# c-Myc-binding protein (MYCBP), Homo sapiens (entries 1 to 225 of 675)

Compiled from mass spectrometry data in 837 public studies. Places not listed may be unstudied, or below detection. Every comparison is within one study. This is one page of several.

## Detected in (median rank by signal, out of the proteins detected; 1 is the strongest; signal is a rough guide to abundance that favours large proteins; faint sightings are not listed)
germinal vesicle oocytes  rank 180 of 6000 (1 study)
2-cell embryo  rank 340 of 6100 (1 study)
blastocyst  rank 490 of 5800 (1 study)
leukemic stem/progenitor cells  rank 650 of 7800 (1 study)
VL-17A cells  rank 620 of 6100 (1 study)
BeWo b30 cells  rank 520 of 4000 (1 study)
mobilized peripheral blood CD34+ cells  rank 740 of 8300 (1 study)
mature monocyte-derived dendritic cells (Homo sapiens with human herpesvirus 1)  rank 520 of 3800 (1 study)
mature monocyte-derived dendritic cells (Homo sapiens with human herpesvirus 2)  rank 570 of 3800 (1 study)
sperm  rank 670 of 5000 (5 studies, 480 to 1200)
Flp-In 293 cells  rank 850 of 7700 (1 study)
NT2 cells  rank 790 of 6100 (2 studies, 490 to 1100)
HCC1937 cells  rank 680 of 4100 (1 study)
HEK293 Flp-In cells  rank 1000 of 8400 (1 study)
MDA-MB-436 cells  rank 460 of 1600 (1 study)
lymphoma cell lines  rank 1100 of 9100 (1 study)
QBI-293 cells  rank 970 of 7000 (1 study)
HMy2.C1R cells  rank 1000 of 7700 (1 study)
SCaBER cells  rank 860 of 5400 (1 study)
Huh7 cells (Homo sapiens with Severe acute respiratory syndrome coronavirus 2)  rank 760 of 4200 (1 study)
HGEK-16 gingival keratinocytes  rank 660 of 3100 (1 study)
Huh7 xenograft tumor (Homo sapiens with Mus musculus)  rank 800 of 4400 (1 study)
HUVEC-CS cells  rank 990 of 5900 (1 study)
HGEK-16 gingival keratinocytes (Homo sapiens with Aggregatibacter aphrophilus with Aggregatibacter actinomycetemcomitans)  rank 740 of 3300 (1 study)
KURAMOCHI cells  rank 920 of 5100 (1 study)
AMO-1 cells  rank 820 of 3900 (2 studies, 520 to 1100)
HGEK-16 gingival keratinocytes (Homo sapiens with Aggregatibacter aphrophilus)  rank 750 of 3300 (1 study)
ACH-3P cells  rank 690 of 2600 (1 study)
LP-1 cells  rank 1300 of 8100 (1 study)
CaOV3 cells  rank 1000 of 5000 (1 study)
T-REx-293 cells  rank 1400 of 8900 (1 study)
HGEK-16 gingival keratinocytes (Homo sapiens with Aggregatibacter actinomycetemcomitans)  rank 830 of 3300 (1 study)
monocyte-derived mature dendritic cells (Homo sapiens with Human alphaherpesvirus 1)  rank 910 of 3900 (1 study)
OPM-2 cells  rank 1300 of 8100 (1 study)
double-positive cells  rank 1100 of 5800 (1 study)
SK-N-SH cells (Homo sapiens with Severe acute respiratory syndrome coronavirus 2)  rank 1000 of 4600 (1 study)
HK-2 cells  rank 1000 of 4600 (2 studies, 380 to 1600)
endometrium  rank 940 of 4000 (1 study)
AC16 cells  rank 1200 of 6500 (2 studies, 1100 to 1300)
MM.1S cells  rank 1100 of 5600 (8 studies, middle half 920 to 1500)
NIH:OVCAR-3 cells  rank 1100 of 4900 (1 study)
GP2d cells  rank 1200 of 6200 (1 study)
T24 cells  rank 1200 of 6100 (2 studies, 660 to 1800)
BT-20 cells  rank 980 of 4000 (1 study)
H1975 cells  rank 860 of 3000 (1 study)
jejunal enterocytes  rank 1200 of 6200 (1 study)
LNCaP AI cells  rank 1300 of 6700 (1 study)
EBC-1 cells  rank 1100 of 5000 (2 studies, 730 to 1500)
intestine  rank 740 of 2200 (1 study)
SK-MEL-2 cells  rank 1300 of 6600 (1 study)
OCI-AML2 cells  rank 1200 of 5200 (2 studies, 830 to 1500)
IMR-32 cells  rank 910 of 3200 (1 study)
MEG-01 cells  rank 1400 of 7300 (2 studies)
OCI-AML3 cells  rank 1200 of 5200 (2 studies, 790 to 1500)
OVSAHO cells  rank 1200 of 5000 (1 study)
RPMI-8226 cells  rank 1300 of 6200 (2 studies, 1200 to 1400)
HK-2 cells (Homo sapiens with Severe acute respiratory syndrome coronavirus 2)  rank 1100 of 4300 (1 study)
HEK293T cells (Homo sapiens with Severe acute respiratory syndrome coronavirus 2)  rank 1200 of 5200 (1 study)
OVCAR-3 cells  rank 1400 of 7300 (3 studies, 910 to 2600)
JHOC-5 cells  rank 1400 of 6900 (2 studies, 980 to 1800)
SK-OV-3 cells  rank 1100 of 4400 (4 studies, 940 to 3300)
exocrine pancreas  rank 1300 of 5800 (2 studies, 1000 to 1600)
A375R cells  rank 1300 of 5600 (1 study)
monocyte-derived mature dendritic cells (Homo sapiens with Human alphaherpesvirus 2)  rank 1100 of 3900 (1 study)
aortic smooth muscle cells  rank 1300 of 5300 (1 study)
testis  rank 1300 of 5700 (1 study)
SK-BR-3 cells  rank 1300 of 5600 (3 studies, 530 to 2800)
SK-N-BE(2)-C cells  rank 1200 of 4700 (1 study)
CD4+ T cells  rank 1500 of 7700 (3 studies, 1200 to 1600)
neurons  rank 1400 of 5800 (1 study)
MV4-11 cells  rank 1400 of 6300 (6 studies, 760 to 2100)
low-density neutrophils  rank 1000 of 3200 (1 study)
ES-2 cells  rank 1200 of 4800 (1 study)
bile duct  rank 1200 of 4600 (1 study)
IGROV1 cells  rank 1300 of 5200 (1 study)
HEK293 cells  rank 1400 of 6000 (40 studies, middle half 1200 to 1900)
MOLM-13 cells  rank 1600 of 7600 (2 studies, 1500 to 1700)
HT-29 cells  rank 1600 of 7500 (5 studies, 1300 to 3500)
CD8+ CAR-T cells  rank 1500 of 6400 (1 study)
143B cells  rank 1200 of 4500 (1 study)
U1 cells (Homo sapiens with Human immunodeficiency virus 1)  rank 1500 of 6400 (1 study)
AML cells  rank 1400 of 6000 (3 studies, 1100 to 1400)
umbilical vein endothelial cells  rank 1400 of 5900 (3 studies, 990 to 1900)
OV81.2 cells  rank 1600 of 7200 (1 study)
ME-1 cells  rank 1400 of 5800 (1 study)
Jurkat cells  rank 1400 of 5600 (17 studies, middle half 1200 to 1700)
PLB-985 cells  rank 1400 of 5900 (1 study)
OCI-AML5 cells  rank 1400 of 5900 (1 study)
HaCaT cells  rank 1400 of 5800 (5 studies, 670 to 3300)
451Lu cells  rank 1200 of 4000 (1 study)
AC16 cells (Homo sapiens with Severe acute respiratory syndrome coronavirus 2)  rank 1200 of 4400 (1 study)
hESC-derived organoids  rank 1600 of 7200 (1 study)
1321N1 cells  rank 2000 of 11000 (1 study)
PL-21 cells  rank 1500 of 5700 (1 study)
K562 cells  rank 1500 of 5800 (17 studies, middle half 940 to 1900)
THP-1 cells (Homo sapiens with Mycobacterium marinum)  rank 1100 of 3100 (1 study)
SK-MEL-239 cells  rank 1300 of 4700 (1 study)
EOL-1 cells  rank 1500 of 5900 (1 study)
HEL92.1.7 cells  rank 1500 of 5800 (1 study)
A431 cells  rank 1300 of 4400 (3 studies, 1000 to 1700)
LM3 cells  rank 1400 of 5300 (1 study)
NCI-H23 cells  rank 1500 of 6100 (2 studies, 1400 to 1700)
SD-1 cells  rank 1500 of 5700 (1 study)
colon cancer cells  rank 1600 of 6100 (1 study)
Ramos cells  rank 1600 of 6600 (3 studies, 1400 to 1900)
OCI-Ly1 cells  rank 1800 of 7900 (1 study)
Huh-7 Lunet cells  rank 1000 of 2700 (1 study)
bronchoalveolar lavage fluid  rank 1200 of 3300 (2 studies, 1000 to 1300)
HEL cells  rank 1500 of 5500 (1 study)
neutrophils  rank 1300 of 4000 (2 studies, 470 to 2100)
SET-2 cells  rank 1500 of 5900 (1 study)
MDA-MB-415 cells  rank 1300 of 4000 (1 study)
CD4+ CAR-T cells  rank 1400 of 5100 (1 study)
SUM159PT cells  rank 1500 of 5600 (4 studies, 1400 to 2900)
LS1034 cells  rank 1800 of 7900 (1 study)
THP-1 cells  rank 1400 of 4800 (12 studies, middle half 1200 to 1900)
iPSC-derived cardiomyocytes  rank 1600 of 6000 (5 studies, 1300 to 2700)
A2780 cells  rank 1600 of 6100 (4 studies, 1300 to 2000)
lung microvascular endothelial cells  rank 1400 of 4600 (1 study)
SW480 cells  rank 1800 of 7900 (5 studies, 850 to 4000)
colon goblet cells  rank 1700 of 6800 (1 study)
glioblastoma primary cells  rank 1200 of 3200 (1 study)
UT-7 cells  rank 1600 of 5900 (1 study)
LPS141 cells  rank 1700 of 6600 (1 study)
oocytes  rank 910 of 1900 (1 study)
coronary artery endothelial cells  rank 1400 of 4800 (2 studies, 920 to 2000)
KG-1 cells  rank 1600 of 6000 (1 study)
dermal microvascular endothelial cells  rank 1700 of 6700 (2 studies)
intrahepatic cholangiocarcinoma cell lines  rank 1100 of 2700 (1 study)
AGS cells  rank 1500 of 5300 (3 studies, 1400 to 1800)
THP-1 cells (Homo sapiens with Semliki Forest virus)  rank 1500 of 4900 (1 study)
stem cell-derived islets  rank 1400 of 4700 (1 study)
T cells  rank 1200 of 3300 (4 studies, 770 to 1800)
PC-3 cells  rank 1700 of 6300 (6 studies, 1000 to 2700)
ABC-1 cells  rank 1200 of 3300 (1 study)
Huh7 cells  rank 1800 of 7200 (9 studies, middle half 1000 to 2600)
glioblastoma cells  rank 1800 of 7200 (3 studies, 1800 to 2800)
HCT-15 cells  rank 1600 of 5900 (2 studies, 220 to 3100)
A549-ACE2 cells (Homo sapiens with Severe acute respiratory syndrome coronavirus 2)  rank 1600 of 5400 (2 studies, 1500 to 1600)
BT-474 cells  rank 1700 of 6100 (3 studies, 1500 to 3400)
SIG-M5 cells  rank 1600 of 5800 (1 study)
VCaP cells  rank 1700 of 6300 (2 studies)
LS174T cells  rank 1300 of 3500 (1 study)
colorectal tumor  rank 1700 of 6100 (3 studies, 1700 to 3600)
luminal progenitor cells  rank 1700 of 5800 (1 study)
MCF7 and T47D cells  rank 1900 of 7400 (1 study)
SW48 cells  rank 1300 of 3400 (1 study)
honeycomb cyst airway  rank 1300 of 3500 (1 study)
HEK293T cells  rank 1600 of 5500 (34 studies, middle half 1200 to 2300)
HL-60 cells  rank 1600 of 5500 (4 studies, 820 to 2400)
SKM-1 cells  rank 1700 of 6000 (1 study)
A549-ACE2 cells  rank 1600 of 5400 (2 studies, 1500 to 1700)
jejunal mucosa  rank 1800 of 6400 (1 study)
small airway  rank 1100 of 2600 (1 study)
RS4;11 cells  rank 1700 of 5800 (1 study)
KG-1a cells  rank 1700 of 6000 (1 study)
RD cells  rank 2000 of 7700 (2 studies, 1200 to 2800)
cholangiocytes  rank 1900 of 7500 (1 study)
SNU-423 cells  rank 1800 of 6600 (1 study)
THP-1 macrophages  rank 1600 of 4800 (8 studies, middle half 1300 to 1800)
HT-1080 cells  rank 1600 of 5000 (3 studies, 1400 to 4000)
skin organoid epidermis  rank 1900 of 7100 (1 study)
epidermis of skin equivalent  rank 1400 of 3700 (1 study)
Capan-2 cells  rank 1400 of 3700 (2 studies, 1200 to 1600)
amniotic fluid cells  rank 1200 of 2700 (1 study)
Kasumi-1 cells  rank 1500 of 4500 (3 studies, 720 to 1900)
colon organoids  rank 2000 of 7500 (1 study)
pancreas  rank 1800 of 6200 (3 studies, 740 to 2500)
peripheral blood leukemia cells  rank 1700 of 5600 (3 studies, 1400 to 2100)
bronchial epithelial cells (Homo sapiens with Severe acute respiratory syndrome coronavirus 2)  rank 1700 of 5400 (1 study)
GAMG cells  rank 1900 of 7000 (2 studies, 1600 to 2200)
Mono-Mac-6 cells  rank 1800 of 6000 (1 study)
cultured breast cell line  rank 1900 of 6900 (1 study)
aortic endothelial cells  rank 2100 of 8600 (1 study)
MD55A3 cells  rank 2000 of 7700 (1 study)
A549-ACE2 cells (Homo sapiens with Severe acute respiratory syndrome-related coronavirus)  rank 1700 of 5700 (1 study)
tear fluid  rank 1300 of 3100 (2 studies, 810 to 1700)
neural progenitor cells  rank 2000 of 7300 (3 studies, 700 to 2300)
CD34+ hematopoietic stem/progenitor cells  rank 1900 of 7000 (1 study)
brain endothelial cells  rank 2100 of 8500 (1 study)
LN-18 cells  rank 1100 of 2300 (1 study)
MCF-7 cells  rank 1600 of 4600 (25 studies, middle half 1400 to 1900)
MO3.13 cells  rank 1000 of 1800 (2 studies, 660 to 1300)
prostate cancer cells  rank 2100 of 8400 (2 studies, 1600 to 2700)
NCI-H1568 cells  rank 2000 of 7200 (1 study)
SK-MEL-28 cells  rank 2400 of 11000 (1 study)
RC-K8 cells  rank 2100 of 7800 (1 study)
RKO cells  rank 1800 of 5900 (5 studies, 1100 to 2300)
lung adenocarcinoma cells  rank 2000 of 7100 (2 studies, 1300 to 2600)
induced pluripotent stem cells  rank 2100 of 7700 (15 studies, middle half 1600 to 3100)
HAP1 cells  rank 2000 of 7100 (9 studies, middle half 1700 to 2300)
kidney organoids  rank 1400 of 3500 (1 study)
1BR3-hTERT cells  rank 2000 of 7400 (1 study)
HSC-6 cells  rank 1300 of 3200 (1 study)
lung endothelial cells  rank 2200 of 8500 (1 study)
cardiac endothelial cells  rank 2200 of 8400 (1 study)
pancreatic ductal adenocarcinoma xenograft (Homo sapiens with Mus musculus)  rank 1300 of 2800 (1 study)
monocyte-derived macrophages  rank 1800 of 5700 (4 studies, 1200 to 2900)
pluripotent stem cells  rank 1800 of 5600 (1 study)
kidney endothelial cells  rank 2200 of 8500 (1 study)
placenta  rank 1200 of 2500 (1 study)
SaOS-2 cells  rank 1800 of 5400 (2 studies, 870 to 2700)
bronchial epithelial cells (Homo sapiens with Severe acute respiratory syndrome-related coronavirus)  rank 1800 of 5400 (1 study)
PNT1A cells  rank 1800 of 5300 (1 study)
neural stem cells  rank 2200 of 8400 (2 studies)
HUVEC  rank 2100 of 7500 (4 studies, 1600 to 2600)
gastric cancer cell lines  rank 2100 of 7500 (1 study)
Flp-In T-REx 293 cells  rank 2200 of 8300 (1 study)
induced regulatory T cells  rank 1400 of 3500 (1 study)
A375 cells  rank 1900 of 6100 (11 studies, middle half 1200 to 2700)
platelets  rank 1500 of 3500 (3 studies, 850 to 2400)
peripheral blood mononuclear cells  rank 1900 of 6100 (4 studies, 360 to 3300)
ChiPS4 cells  rank 1500 of 3900 (1 study)
activated CD4+ T cells  rank 1400 of 3400 (1 study)
RPE1 cells  rank 1500 of 3700 (2 studies, 1400 to 1600)
Expi293F cells  rank 1400 of 3400 (1 study)
H1944 cells  rank 1300 of 2700 (1 study)
pancreatic stellate cells  rank 1600 of 4200 (1 study)
monocyte-derived mature dendritic cells  rank 1500 of 3900 (1 study)
pheochromocytoma cells  rank 1500 of 3600 (1 study)
stratum corneum  rank 1500 of 3500 (1 study)
Calu-3 cells (Homo sapiens with Severe acute respiratory syndrome coronavirus 2)  rank 2200 of 7500 (2 studies, 1500 to 2800)
liver endothelial cells  rank 2300 of 8400 (1 study)
iPSC-derived cardiomyocyte differentiation culture  rank 1600 of 4400 (1 study)
Panc-1 cells  rank 2000 of 6200 (6 studies, 1100 to 3300)